Cation-transporting ATPase (CG6230-RA) in Drosophila melanogaster [Q9VKJ6]

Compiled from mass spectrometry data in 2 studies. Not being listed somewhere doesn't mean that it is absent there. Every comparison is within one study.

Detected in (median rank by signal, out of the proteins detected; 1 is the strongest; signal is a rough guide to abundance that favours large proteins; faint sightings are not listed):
* S2R+ cells  #630 of 4200 (1 study)

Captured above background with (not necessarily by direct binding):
* NeutrAvidin pull-downs of biotinylated proteins from fat body of Drosophila melanogaster larvae 6 h after wing imaginal disc ablation; Golgi Mgat2-TurboID vs cytosolic V5-TurboID labeling: 3.9-fold (n=3)
* NeutrAvidin pull-downs of biotinylated proteins from fat body of Drosophila melanogaster larvae 6 h after wing imaginal disc ablation; ER BirA*G3-ER vs cytosolic V5-TurboID labeling: 12-fold (n=3)
* NeutrAvidin pull-downs of biotinylated proteins from fat body of Drosophila melanogaster larvae 6 h after wing imaginal disc ablation; Golgi Mgat2-TurboID vs lacZ without TurboID: 14-fold (n=3)
* NeutrAvidin pull-downs of biotinylated proteins from fat body of non-ablated Drosophila melanogaster larvae, sampled at the 0 h time point; Golgi Mgat2-TurboID vs lacZ without TurboID: quantified only in Golgi Mgat2-TurboID (n=3)